Title: A0A8W4FHY5 – Ig-like domain-containing protein, Sus scrofa

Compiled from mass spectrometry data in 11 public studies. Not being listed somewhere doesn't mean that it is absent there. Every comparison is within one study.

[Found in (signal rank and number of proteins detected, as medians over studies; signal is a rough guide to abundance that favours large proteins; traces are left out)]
blood serum | #25 of 320 (1 study)
lung | #58 of 920 (1 study)
pancreas | #540 of 6000 (1 study)
lung | #620 of 6100 (1 study)
skeletal muscle | #540 of 3000 (1 study)
cerebrospinal fluid | #270 of 740 (1 study)
fermented sausage (Sus scrofa with Lactococcus lactis) | #730 of 1900 (1 study)
heart | #930 of 2400 (1 study)
small intestine submucosa | #880 of 1300 (1 study)
vocal fold | #1000 of 1600 (1 study)
pituitary gland | #3900 of 6400 (1 study)

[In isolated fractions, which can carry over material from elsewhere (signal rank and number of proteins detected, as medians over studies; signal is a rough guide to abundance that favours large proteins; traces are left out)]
blood plasma, depleted of abundant proteins | #96 of 1100 (1 study)

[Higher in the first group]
Duchenne muscular dystrophy model (DMD exon 52 deletion) vs wild type — skeletal muscle (tibialis cranialis) of 3.5-month-old pigs — 2.1-fold (n=3)